**Protein abundance in untreated human BEAS-2B bronchial epithelial cells (arsenite experiment controls) [1-331 of 2649]**

BEAS-2B is a human bronchial epithelial cell line derived from normal airway epithelium and immortalised with an adenovirus-SV40 hybrid virus. These untreated cells were the controls in a sodium arsenite exposure experiment. They were grown in keratinocyte growth medium and analysed as whole-cell lysates.

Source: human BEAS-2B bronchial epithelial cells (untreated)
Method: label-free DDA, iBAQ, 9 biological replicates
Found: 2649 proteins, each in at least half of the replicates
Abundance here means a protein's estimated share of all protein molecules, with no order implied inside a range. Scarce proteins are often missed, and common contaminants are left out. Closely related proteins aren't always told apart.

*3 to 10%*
{"gene": "ACTG1", "description": "Actin, cytoplasmic 2"}
{"gene": "H2AC14/H2AC12/H2AJ/…", "description": "Histone H2A type 1-J"}
{"gene": "H2BC9/H2BC18/H2BC14/…", "description": "Histone H2B type 1-H"}
{"gene": "H3C15", "description": "Histone H3.2"}
{"gene": "H4C1", "description": "Histone H4"}

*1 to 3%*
{"gene": "ANXA2/ANXA2P2", "name": "Annexin A2"}
{"gene": "ENO1", "name": "Alpha-enolase"}
{"gene": "GAPDH", "name": "Glyceraldehyde-3-phosphate dehydrogenase"}
{"gene": "H1-4", "name": "Histone H1.4"}
{"gene": "PPIA", "name": "Peptidyl-prolyl cis-trans isomerase A"}
{"gene": "PTMA", "name": "Prothymosin alpha"}
{"gene": "TUBA1B", "name": "Tubulin alpha-1B chain"}
{"gene": "VIM", "name": "Vimentin"}

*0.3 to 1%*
{"symbol": "ACTB", "description": "Actin, cytoplasmic 1"}
{"symbol": "CALM3/CALM2/CALM1", "description": "Calmodulin-3"}
{"symbol": "CFL1", "description": "Cofilin-1"}
{"symbol": "EEF1A1/EEF1A1P5/EEF1A2", "description": "Elongation factor 1-alpha 1"}
{"symbol": "H1-5", "description": "Histone H1.5"}
{"symbol": "HNRNPC", "description": "Heterogeneous nuclear ribonucleoproteins C1/C2"}
{"symbol": "HSP90AA1", "description": "Heat shock protein HSP 90-alpha"}
{"symbol": "HSP90AB1", "description": "Heat shock protein HSP 90-beta"}
{"symbol": "HSPA8", "description": "Heat shock cognate 71 kDa protein"}
{"symbol": "LDHA", "description": "L-lactate dehydrogenase A chain"}
{"symbol": "LGALS1", "description": "Galectin-1"}
{"symbol": "MYL6", "description": "Myosin light polypeptide 6"}
{"symbol": "NPM1", "description": "Nucleophosmin"}
{"symbol": "PKM", "description": "Pyruvate kinase PKM"}
{"symbol": "PRDX1", "description": "Peroxiredoxin-1"}
{"symbol": "RPL18", "description": "Large ribosomal subunit protein eL18"}
{"symbol": "RPL22", "description": "Large ribosomal subunit protein eL22"}
{"symbol": "RPL23A", "description": "Large ribosomal subunit protein uL23"}
{"symbol": "RPL29", "description": "Large ribosomal subunit protein eL29"}
{"symbol": "RPL7A", "description": "Large ribosomal subunit protein eL8"}
{"symbol": "RPLP2", "description": "Large ribosomal subunit protein P2"}
{"symbol": "RPS25", "description": "Small ribosomal subunit protein eS25"}
{"symbol": "RPS26/RPS26P11", "description": "Small ribosomal subunit protein eS26"}
{"symbol": "RPS8", "description": "Small ribosomal subunit protein eS8"}
{"symbol": "RPSA", "description": "Small ribosomal subunit protein uS2"}
{"symbol": "S100A6", "description": "Protein S100-A6"}
{"symbol": "STMN1", "description": "Stathmin"}
{"symbol": "SUMO2", "description": "Small ubiquitin-related modifier 2"}
{"symbol": "TAGLN2", "description": "Transgelin-2"}
{"symbol": "TPI1", "description": "Triosephosphate isomerase"}
{"symbol": "TUBB", "description": "Tubulin beta chain"}
{"symbol": "TUBB4B", "description": "Tubulin beta-4B chain"}
{"symbol": "YWHAZ", "description": "14-3-3 protein zeta/delta"}

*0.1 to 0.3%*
{"symbol": "ANXA1", "protein": "Annexin A1"}
{"symbol": "ATP5F1A", "protein": "ATP synthase F(1) complex subunit alpha, mitochondrial"}
{"symbol": "ATP5F1B", "protein": "ATP synthase F(1) complex subunit beta, mitochondrial"}
{"symbol": "CAP1", "protein": "Adenylyl cyclase-associated protein 1"}
{"symbol": "CBX3", "protein": "Chromobox protein homolog 3"}
{"symbol": "CD59", "protein": "CD59 glycoprotein"}
{"symbol": "CLIC1", "protein": "Chloride intracellular channel protein 1"}
{"symbol": "CSE1L", "protein": "Exportin-2"}
{"symbol": "EEF2", "protein": "Elongation factor 2"}
{"symbol": "EIF4A1", "protein": "Eukaryotic initiation factor 4A-I"}
{"symbol": "EIF5A/EIF5AL1/EIF5A2", "protein": "Eukaryotic translation initiation factor 5A-1"}
{"symbol": "H1-0", "protein": "Histone H1.0"}
{"symbol": "H1-2", "protein": "Histone H1.2"}
{"symbol": "H1-3", "protein": "Histone H1.3"}
{"symbol": "H2BC17/H2BC21/H2BC3/…", "protein": "Histone H2B type 1-O"}
{"symbol": "H3-7", "protein": "Histone H3-7"}
{"symbol": "HNRNPA2B1", "protein": "Heterogeneous nuclear ribonucleoproteins A2/B1"}
{"symbol": "HNRNPD", "protein": "Heterogeneous nuclear ribonucleoprotein D0"}
{"symbol": "HNRNPH1", "protein": "Heterogeneous nuclear ribonucleoprotein H"}
{"symbol": "HNRNPK", "protein": "Heterogeneous nuclear ribonucleoprotein K"}
{"symbol": "HNRNPU", "protein": "Heterogeneous nuclear ribonucleoprotein U"}
{"symbol": "HSP90B1", "protein": "Endoplasmin"}
{"symbol": "HSPA1B/HSPA1A", "protein": "Heat shock 70 kDa protein 1B"}
{"symbol": "HSPA5", "protein": "Endoplasmic reticulum chaperone BiP"}
{"symbol": "HSPB1", "protein": "Heat shock protein beta-1"}
{"symbol": "HSPD1", "protein": "60 kDa heat shock protein, mitochondrial"}
{"symbol": "KRT7", "protein": "Keratin, type II cytoskeletal 7"}
{"symbol": "KRT8", "protein": "Keratin, type II cytoskeletal 8"}
{"symbol": "LDHB", "protein": "L-lactate dehydrogenase B chain"}
{"symbol": "LMNA", "protein": "Prelamin-A/C"}
{"symbol": "MIF", "protein": "Macrophage migration inhibitory factor"}
{"symbol": "MSN", "protein": "Moesin"}
{"symbol": "MT2A/MT1M/MT1G", "protein": "Metallothionein-2"}
{"symbol": "MYH9", "protein": "Myosin-9"}
{"symbol": "MYL12A/MYL12B", "protein": "Myosin regulatory light chain 12A"}
{"symbol": "NACA", "protein": "Nascent polypeptide-associated complex subunit alpha"}
{"symbol": "NCL", "protein": "Nucleolin"}
{"symbol": "P4HB", "protein": "Protein disulfide-isomerase"}
{"symbol": "PARK7", "protein": "Parkinson disease protein 7"}
{"symbol": "PCBP1", "protein": "Poly(rC)-binding protein 1"}
{"symbol": "PCNA", "protein": "Proliferating cell nuclear antigen"}
{"symbol": "PDIA3", "protein": "Protein disulfide-isomerase A3"}
{"symbol": "PFN1", "protein": "Profilin-1"}
{"symbol": "PGK1", "protein": "Phosphoglycerate kinase 1"}
{"symbol": "PRDX6", "protein": "Peroxiredoxin-6"}
{"symbol": "PRKCSH", "protein": "Glucosidase 2 subunit beta"}
{"symbol": "PTGES3", "protein": "Prostaglandin E synthase 3"}
{"symbol": "PTMS", "protein": "Parathymosin"}
{"symbol": "RAB7A", "protein": "Ras-related protein Rab-7a"}
{"symbol": "RAN", "protein": "GTP-binding nuclear protein Ran"}
{"symbol": "RHOA", "protein": "Transforming protein RhoA"}
{"symbol": "RPL10A", "protein": "Large ribosomal subunit protein uL1"}
{"symbol": "RPL11", "protein": "Large ribosomal subunit protein uL5"}
{"symbol": "RPL12", "protein": "Large ribosomal subunit protein uL11"}
{"symbol": "RPL13", "protein": "Large ribosomal subunit protein eL13"}
{"symbol": "RPL13A", "protein": "Large ribosomal subunit protein uL13"}
{"symbol": "RPL14", "protein": "Large ribosomal subunit protein eL14"}
{"symbol": "RPL15", "protein": "Large ribosomal subunit protein eL15"}
{"symbol": "RPL19", "protein": "Large ribosomal subunit protein eL19"}
{"symbol": "RPL21", "protein": "Large ribosomal subunit protein eL21"}
{"symbol": "RPL23", "protein": "Large ribosomal subunit protein uL14"}
{"symbol": "RPL24", "protein": "Large ribosomal subunit protein eL24"}
{"symbol": "RPL26/RPL26L1", "protein": "Large ribosomal subunit protein uL24"}
{"symbol": "RPL27A", "protein": "Large ribosomal subunit protein uL15"}
{"symbol": "RPL3", "protein": "Large ribosomal subunit protein uL3"}
{"symbol": "RPL30", "protein": "Large ribosomal subunit protein eL30"}
{"symbol": "RPL31", "protein": "Large ribosomal subunit protein eL31"}
{"symbol": "RPL32", "protein": "Large ribosomal subunit protein eL32"}
{"symbol": "RPL34", "protein": "Large ribosomal subunit protein eL34"}
{"symbol": "RPL35", "protein": "Large ribosomal subunit protein uL29"}
{"symbol": "RPL36", "protein": "Large ribosomal subunit protein eL36"}
{"symbol": "RPL4", "protein": "Large ribosomal subunit protein uL4"}
{"symbol": "RPL5", "protein": "Large ribosomal subunit protein uL18"}
{"symbol": "RPL6", "protein": "Large ribosomal subunit protein eL6"}
{"symbol": "RPL7", "protein": "Large ribosomal subunit protein uL30"}
{"symbol": "RPL8", "protein": "Large ribosomal subunit protein uL2"}
{"symbol": "RPL9", "protein": "Large ribosomal subunit protein uL6"}
{"symbol": "RPS11", "protein": "Small ribosomal subunit protein uS17"}
{"symbol": "RPS12", "protein": "Small ribosomal subunit protein eS12"}
{"symbol": "RPS14", "protein": "Small ribosomal subunit protein uS11"}
{"symbol": "RPS18", "protein": "Small ribosomal subunit protein uS13"}
{"symbol": "RPS2", "protein": "Small ribosomal subunit protein uS5"}
{"symbol": "RPS27/RPS27L", "protein": "Small ribosomal subunit protein eS27"}
{"symbol": "RPS27A/UBC", "protein": "Ubiquitin-ribosomal protein eS31 fusion protein"}
{"symbol": "RPS3", "protein": "Small ribosomal subunit protein uS3"}
{"symbol": "RPS3A", "protein": "Small ribosomal subunit protein eS1"}
{"symbol": "RPS4X", "protein": "Small ribosomal subunit protein eS4, X isoform"}
{"symbol": "RPS5", "protein": "Small ribosomal subunit protein uS7"}
{"symbol": "RPS6", "protein": "Small ribosomal subunit protein eS6"}
{"symbol": "RPS7", "protein": "Small ribosomal subunit protein eS7"}
{"symbol": "RPS9", "protein": "Small ribosomal subunit protein uS4"}
{"symbol": "S100A11", "protein": "Protein S100-A11"}
{"symbol": "SERBP1", "protein": "SERPINE1 mRNA-binding protein 1"}
{"symbol": "SFN", "protein": "14-3-3 protein sigma"}
{"symbol": "SLC25A5", "protein": "ADP/ATP translocase 2"}
{"symbol": "TALDO1", "protein": "Transaldolase"}
{"symbol": "TBCA", "protein": "Tubulin-specific chaperone A"}
{"symbol": "TKT", "protein": "Transketolase"}
{"symbol": "TMSB10", "protein": "Thymosin beta-10"}
{"symbol": "TMSB4X", "protein": "Thymosin beta-4"}
{"symbol": "TPM3", "protein": "Tropomyosin 3"}
{"symbol": "TXN", "protein": "Thioredoxin"}
{"symbol": "YWHAE", "protein": "14-3-3 protein epsilon"}
{"symbol": "YWHAQ", "protein": "14-3-3 protein theta"}

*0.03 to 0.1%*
{"gene name": "ACAT2", "protein name": "Acetyl-CoA acetyltransferase, cytosolic"}
{"gene name": "ACLY", "protein name": "ATP-citrate synthase"}
{"gene name": "ACTN4", "protein name": "Alpha-actinin-4"}
{"gene name": "ACTR2", "protein name": "Actin-related protein 2"}
{"gene name": "ALDOA", "protein name": "Fructose-bisphosphate aldolase A"}
{"gene name": "ANP32A", "protein name": "Acidic leucine-rich nuclear phosphoprotein 32 family member A"}
{"gene name": "ANP32E", "protein name": "Acidic leucine-rich nuclear phosphoprotein 32 family member E"}
{"gene name": "ANXA5", "protein name": "Annexin A5"}
{"gene name": "ARF1/ARF3", "protein name": "ADP-ribosylation factor 1"}
{"gene name": "ARHGDIA", "protein name": "Rho GDP-dissociation inhibitor 1"}
{"gene name": "ATP1A1", "protein name": "Sodium/potassium-transporting ATPase subunit alpha-1"}
{"gene name": "B2M", "protein name": "Beta-2-microglobulin"}
{"gene name": "BANF1", "protein name": "Barrier-to-autointegration factor"}
{"gene name": "CALR", "protein name": "Calreticulin"}
{"gene name": "CALU", "protein name": "Calumenin"}
{"gene name": "CAPZA1", "protein name": "F-actin-capping protein subunit alpha-1"}
{"gene name": "CAPZB", "protein name": "F-actin-capping protein subunit beta"}
{"gene name": "CAVIN1", "protein name": "Caveolae-associated protein 1"}
{"gene name": "CCT2", "protein name": "T-complex protein 1 subunit beta"}
{"gene name": "CCT3", "protein name": "T-complex protein 1 subunit gamma"}
{"gene name": "CCT4", "protein name": "T-complex protein 1 subunit delta"}
{"gene name": "CCT6A", "protein name": "T-complex protein 1 subunit zeta"}
{"gene name": "CCT7", "protein name": "T-complex protein 1 subunit eta"}
{"gene name": "CCT8", "protein name": "T-complex protein 1 subunit theta"}
{"gene name": "CD151", "protein name": "CD151 antigen"}
{"gene name": "CD99", "protein name": "CD99 antigen"}
{"gene name": "CDC37", "protein name": "Hsp90 co-chaperone Cdc37"}
{"gene name": "CDC42", "protein name": "Cell division control protein 42 homolog"}
{"gene name": "CFL2", "protein name": "Cofilin-2"}
{"gene name": "CKB", "protein name": "Creatine kinase B-type"}
{"gene name": "CLTA", "protein name": "Clathrin light chain A"}
{"gene name": "CLTC", "protein name": "Clathrin heavy chain 1"}
{"gene name": "CNN3", "protein name": "Calponin-3"}
{"gene name": "COX4I1", "protein name": "Cytochrome c oxidase subunit 4 isoform 1, mitochondrial"}
{"gene name": "CTSD", "protein name": "Cathepsin D"}
{"gene name": "CUTA", "protein name": "Protein CutA"}
{"gene name": "DCTN2", "protein name": "Dynactin subunit 2"}
{"gene name": "DDX39B", "protein name": "Spliceosome RNA helicase DDX39B"}
{"gene name": "DDX5", "protein name": "Probable ATP-dependent RNA helicase DDX5"}
{"gene name": "DPYSL2", "protein name": "Dihydropyrimidinase-related protein 2"}
{"gene name": "DSTN", "protein name": "Destrin"}
{"gene name": "EEF1B2", "protein name": "Elongation factor 1-beta"}
{"gene name": "EEF1D", "protein name": "Elongation factor 1-delta"}
{"gene name": "EEF1G", "protein name": "Elongation factor 1-gamma"}
{"gene name": "EIF2S1", "protein name": "Eukaryotic translation initiation factor 2 subunit 1"}
{"gene name": "EIF4A3", "protein name": "Eukaryotic initiation factor 4A-III"}
{"gene name": "EIF6", "protein name": "Eukaryotic translation initiation factor 6"}
{"gene name": "ERH", "protein name": "Enhancer of rudimentary homolog"}
{"gene name": "ERP29", "protein name": "Endoplasmic reticulum resident protein 29"}
{"gene name": "EZR", "protein name": "Ezrin"}
{"gene name": "FASN", "protein name": "Fatty acid synthase"}
{"gene name": "FKBP1A", "protein name": "Peptidyl-prolyl cis-trans isomerase FKBP1A"}
{"gene name": "FLNA", "protein name": "Filamin-A"}
{"gene name": "FTL", "protein name": "Ferritin light chain"}
{"gene name": "FUBP1", "protein name": "Far upstream element-binding protein 1"}
{"gene name": "GLO1", "protein name": "Lactoylglutathione lyase"}
{"gene name": "GNAI2", "protein name": "Guanine nucleotide-binding protein G(i) subunit alpha-2"}
{"gene name": "GNB1", "protein name": "Guanine nucleotide-binding protein G(I)/G(S)/G(T) subunit beta-1"}
{"gene name": "GNG12", "protein name": "Guanine nucleotide-binding protein G(I)/G(S)/G(O) subunit gamma-12"}
{"gene name": "GPI", "protein name": "Glucose-6-phosphate isomerase"}
{"gene name": "GSTP1", "protein name": "Glutathione S-transferase P"}
{"gene name": "H2AC6/H2AC25/H2AC4", "protein name": "Histone H2A type 1-C"}
{"gene name": "HMGA1", "protein name": "High mobility group protein HMG-I/HMG-Y"}
{"gene name": "HMGB1", "protein name": "High mobility group protein B1"}
{"gene name": "HMGB2", "protein name": "High mobility group protein B2"}
{"gene name": "HMGCS1", "protein name": "Hydroxymethylglutaryl-CoA synthase, cytoplasmic"}
{"gene name": "HNRNPA1/HNRNPA1L3", "protein name": "Heterogeneous nuclear ribonucleoprotein A1"}
{"gene name": "HNRNPAB", "protein name": "Heterogeneous nuclear ribonucleoprotein A/B"}
{"gene name": "HNRNPF", "protein name": "Heterogeneous nuclear ribonucleoprotein F"}
{"gene name": "HNRNPL", "protein name": "Heterogeneous nuclear ribonucleoprotein L"}
{"gene name": "HNRNPM", "protein name": "Heterogeneous nuclear ribonucleoprotein M"}
{"gene name": "HNRNPR", "protein name": "Heterogeneous nuclear ribonucleoprotein R"}
{"gene name": "HSD17B10", "protein name": "3-hydroxyacyl-CoA dehydrogenase type-2"}
{"gene name": "HSPA9", "protein name": "Stress-70 protein, mitochondrial"}
{"gene name": "IMPDH2", "protein name": "Inosine-5'-monophosphate dehydrogenase 2"}
{"gene name": "ITGB1", "protein name": "Integrin beta-1"}
{"gene name": "KHSRP", "protein name": "Far upstream element-binding protein 2"}
{"gene name": "KPNA2", "protein name": "Importin subunit alpha-1"}
{"gene name": "KPNB1", "protein name": "Importin subunit beta-1"}
{"gene name": "KRT18", "protein name": "Keratin, type I cytoskeletal 18"}
{"gene name": "LAMP1", "protein name": "Lysosome-associated membrane glycoprotein 1"}
{"gene name": "LAMTOR1", "protein name": "Ragulator complex protein LAMTOR1"}
{"gene name": "LASP1", "protein name": "LIM and SH3 domain protein 1"}
{"gene name": "LGALS3", "protein name": "Galectin-3"}
{"gene name": "LMNB1", "protein name": "Lamin-B1"}
{"gene name": "LRRC59", "protein name": "Leucine-rich repeat-containing protein 59"}
{"gene name": "MACROH2A1", "protein name": "Core histone macro-H2A.1"}
{"gene name": "MARCKS", "protein name": "Myristoylated alanine-rich C-kinase substrate"}
{"gene name": "MDH1", "protein name": "Malate dehydrogenase, cytoplasmic"}
{"gene name": "MDH2", "protein name": "Malate dehydrogenase, mitochondrial"}
{"gene name": "MPDU1", "protein name": "Mannose-P-dolichol utilization defect 1 protein"}
{"gene name": "MT-CO2", "protein name": "Cytochrome c oxidase subunit 2"}
{"gene name": "NAP1L1", "protein name": "Nucleosome assembly protein 1-like 1"}
{"gene name": "NAP1L4", "protein name": "Nucleosome assembly protein 1-like 4"}
{"gene name": "NEDD8", "protein name": "Ubiquitin-like protein NEDD8"}
{"gene name": "NME2", "protein name": "Nucleoside diphosphate kinase B"}
{"gene name": "NONO", "protein name": "Non-POU domain-containing octamer-binding protein"}
{"gene name": "NPC2", "protein name": "NPC intracellular cholesterol transporter 2"}
{"gene name": "PA2G4", "protein name": "Proliferation-associated protein 2G4"}
{"gene name": "PAICS", "protein name": "Bifunctional phosphoribosylaminoimidazole carboxylase/phosphoribosylaminoimidazole succinocarboxamide synthetase"}
{"gene name": "PCBP2", "protein name": "Poly(rC)-binding protein 2"}
{"gene name": "PDCD5", "protein name": "Programmed cell death protein 5"}
{"gene name": "PDIA4", "protein name": "Protein disulfide-isomerase A4"}
{"gene name": "PDIA6", "protein name": "Protein disulfide-isomerase A6"}
{"gene name": "PDLIM1", "protein name": "PDZ and LIM domain protein 1"}
{"gene name": "PEBP1", "protein name": "Phosphatidylethanolamine-binding protein 1"}
{"gene name": "PGAM1", "protein name": "Phosphoglycerate mutase 1"}
{"gene name": "PHB1", "protein name": "Prohibitin 1"}
{"gene name": "PHGDH", "protein name": "D-3-phosphoglycerate dehydrogenase"}
{"gene name": "PLEC", "protein name": "Plectin"}
{"gene name": "PPIB", "protein name": "Peptidyl-prolyl cis-trans isomerase B"}
{"gene name": "PRDX2", "protein name": "Peroxiredoxin-2"}
{"gene name": "PSMA1", "protein name": "Proteasome subunit alpha type-1"}
{"gene name": "PSMA6", "protein name": "Proteasome subunit alpha type-6"}
{"gene name": "PSMA7", "protein name": "Proteasome subunit alpha type-7"}
{"gene name": "PSMB6", "protein name": "Proteasome subunit beta type-6"}
{"gene name": "PSMC6", "protein name": "26S proteasome regulatory subunit 10B"}
{"gene name": "PSME3", "protein name": "Proteasome activator complex subunit 3"}
{"gene name": "PTBP1", "protein name": "Polypyrimidine tract-binding protein 1"}
{"gene name": "RAB1B/RAB1C", "protein name": "Ras-related protein Rab-1B"}
{"gene name": "RAB5C", "protein name": "Ras-related protein Rab-5C"}
{"gene name": "RAB6A", "protein name": "Ras-related protein Rab-6A"}
{"gene name": "RAC1/RAC3/RAC2", "protein name": "Ras-related C3 botulinum toxin substrate 1"}
{"gene name": "RACK1", "protein name": "Small ribosomal subunit protein RACK1"}
{"gene name": "RANBP1", "protein name": "Ran-specific GTPase-activating protein"}
{"gene name": "RBBP7", "protein name": "Histone-binding protein RBBP7"}
{"gene name": "RNH1", "protein name": "Ribonuclease inhibitor"}
{"gene name": "RPL17", "protein name": "Large ribosomal subunit protein uL22"}
{"gene name": "RPL18A", "protein name": "Large ribosomal subunit protein eL20"}
{"gene name": "RPL27", "protein name": "Large ribosomal subunit protein eL27"}
{"gene name": "RPL28", "protein name": "Large ribosomal subunit protein eL28"}
{"gene name": "RPL36AL/RPL36A", "protein name": "Ribosomal protein eL42-like"}
{"gene name": "RPL37A", "protein name": "Large ribosomal subunit protein eL43"}
{"gene name": "RPLP0", "protein name": "Large ribosomal subunit protein uL10"}
{"gene name": "RPN1", "protein name": "Dolichyl-diphosphooligosaccharide--protein glycosyltransferase subunit 1"}
{"gene name": "RPS13", "protein name": "Small ribosomal subunit protein uS15"}
{"gene name": "RPS15A", "protein name": "Small ribosomal subunit protein uS8"}
{"gene name": "RPS16", "protein name": "Small ribosomal subunit protein uS9"}
{"gene name": "RPS17", "protein name": "Small ribosomal subunit protein eS17"}
{"gene name": "RPS19", "protein name": "Small ribosomal subunit protein eS19"}
{"gene name": "RPS20", "protein name": "Small ribosomal subunit protein uS10"}
{"gene name": "RPS21", "protein name": "Small ribosomal subunit protein eS21"}
{"gene name": "RPS24", "protein name": "Small ribosomal subunit protein eS24"}
{"gene name": "RUVBL2", "protein name": "RuvB-like 2"}
{"gene name": "S100A10", "protein name": "Protein S100-A10"}
{"gene name": "SDCBP", "protein name": "Syntenin-1"}
{"gene name": "SEC22B", "protein name": "Vesicle-trafficking protein SEC22b"}
{"gene name": "SEPTIN2", "protein name": "Septin-2"}
{"gene name": "SERPINH1", "protein name": "Serpin H1"}
{"gene name": "SET/SETSIP", "protein name": "Protein SET"}
{"gene name": "SFPQ", "protein name": "Splicing factor, proline- and glutamine-rich"}
{"gene name": "SLC25A3", "protein name": "Solute carrier family 25 member 3"}
{"gene name": "SLC38A2", "protein name": "Sodium-coupled neutral amino acid symporter 2"}
{"gene name": "SNRPD2", "protein name": "Small nuclear ribonucleoprotein Sm D2"}
{"gene name": "SNRPD3", "protein name": "Small nuclear ribonucleoprotein Sm D3"}
{"gene name": "SNRPE", "protein name": "Small nuclear ribonucleoprotein E"}
{"gene name": "SNRPF", "protein name": "Small nuclear ribonucleoprotein F"}
{"gene name": "SRP14", "protein name": "Signal recognition particle 14 kDa protein"}
{"gene name": "SRSF1", "protein name": "Serine/arginine-rich splicing factor 1"}
{"gene name": "SRSF2", "protein name": "Serine/arginine-rich splicing factor 2"}
{"gene name": "SRSF3", "protein name": "Serine/arginine-rich splicing factor 3"}
{"gene name": "ST13/ST13P5/ST13P4", "protein name": "Hsc70-interacting protein"}
{"gene name": "STIP1", "protein name": "Stress-induced-phosphoprotein 1"}
{"gene name": "STOM", "protein name": "Stomatin"}
{"gene name": "SYNCRIP", "protein name": "Heterogeneous nuclear ribonucleoprotein Q"}
{"gene name": "TCP1", "protein name": "T-complex protein 1 subunit alpha"}
{"gene name": "TMED10", "protein name": "Transmembrane emp24 domain-containing protein 10"}
{"gene name": "TMEM109", "protein name": "Voltage-gated monoatomic cation channel TMEM109"}
{"gene name": "TPM4", "protein name": "Tropomyosin alpha-4 chain"}
{"gene name": "TPT1", "protein name": "Translationally-controlled tumor protein"}
{"gene name": "UBA1", "protein name": "Ubiquitin-like modifier-activating enzyme 1"}
{"gene name": "UCHL1", "protein name": "Ubiquitin carboxyl-terminal hydrolase isozyme L1"}
{"gene name": "VAMP3", "protein name": "Vesicle-associated membrane protein 3"}
{"gene name": "VAT1", "protein name": "Synaptic vesicle membrane protein VAT-1 homolog"}
{"gene name": "VCP", "protein name": "Transitional endoplasmic reticulum ATPase"}
{"gene name": "VDAC1", "protein name": "Non-selective voltage-gated ion channel VDAC1"}
{"gene name": "XRCC6", "protein name": "X-ray repair cross-complementing protein 6"}
{"gene name": "YBX1", "protein name": "Y-box-binding protein 1"}
{"gene name": "YWHAB", "protein name": "14-3-3 protein beta/alpha"}
{"gene name": "YWHAG", "protein name": "14-3-3 protein gamma"}
{"gene name": "YWHAH", "protein name": "14-3-3 protein eta"}

Values are each protein's percentage share of the total protein signal, not absolute amounts. Histones, cytoplasmic actin, annexin A2, glycolytic enzymes, vimentin, tubulins and ribosomal proteins dominate the top of the list, as expected for a dividing cultured cell line.